Escherichia coli idi Isopentenyl-diphosphate Delta-isomerase [Q46822]

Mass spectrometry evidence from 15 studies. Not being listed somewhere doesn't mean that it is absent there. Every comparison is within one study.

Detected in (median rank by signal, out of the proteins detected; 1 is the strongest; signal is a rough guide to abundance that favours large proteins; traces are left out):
* cultured cells: rank 1200 of 2200 (7 studies, 710 to 1700)
* cultured cells (Escherichia coli with Escherichia phage hildybeyeler): rank 1600 of 2400 (1 study)

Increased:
* editing-deficient IleRS vs wild-type IleRS, both with clpB deletion and valine added [Escherichia coli K-12 cells]: 1.7× (n=4)
* editing-deficient IleRS vs wild-type IleRS, both with clpB deletion and norvaline added [Escherichia coli K-12 cells]: 2.3× (n=4)
* valine added vs no addition, editing-deficient IleRS with clpB deletion [Escherichia coli K-12 cells]: 1.6× (n=4)
* valine added vs no addition, editing-deficient IleRS [Escherichia coli K-12 cells]: 1.9× (n=4)
* norvaline added vs no addition, editing-deficient IleRS [Escherichia coli K-12 cells]: 1.8× (n=4)
* fur deletion vs wild type, aerobic growth [Escherichia coli K-12 MG1655 cells grown in MOPS glucose minimal medium]: 2.5× (n=3)
* exponential phase vs lag phase [Escherichia coli K-12 DH5α cells grown in M9LB medium]: 1.4× (n=3)
* nitroxoline-resistant mutant M1 vs wild type [Escherichia coli ATCC 25922 grown to early stationary phase in Mueller-Hinton broth]: 5.4× (n=4)
* nitroxoline-resistant mutant M7 vs wild type [Escherichia coli ATCC 25922 grown to early stationary phase in Mueller-Hinton broth]: 2.9× (n=4)
* nitroxoline-resistant mutant M10 vs wild type [Escherichia coli ATCC 25922 grown to early stationary phase in Mueller-Hinton broth]: quantified only in resistant mutant M10 (n=4)
* lon E240K suppressor vs rnpA49 parent, both at 30 C [Escherichia coli K-12 MG1655 cultures]: 1.6× (n=2)
* lon E240K suppressor vs rnpA49 parent, both at 40 C [Escherichia coli K-12 MG1655 cultures]: 1.4× (n=2)
* 5x rnpA49 amplification vs rnpA49 parent, both at 30 C [Escherichia coli K-12 MG1655 cultures]: 1.4× (n=2)
* tolC ybjP double deletion vs wild type, exponential phase [Escherichia coli BW25113 cells grown in Mueller Hinton broth, exponential phase]: 2.3× (n=3)

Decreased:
* hfq deletion vs wild type [Escherichia coli K-12 MG1655 cells grown in Gutnick minimal medium and nitrogen-starved for 24 h]: 2.6× (n=3)
* glucose plus casamino acids vs glucose only, strain LY177 [Escherichia coli cells grown in M9 minimal medium]: quantified only in LY177 glucose (n=3)
* tsp deletion vs wild type [Escherichia coli K-12 MG1655 cells in late stationary phase LB culture]: 2.5× (n=3)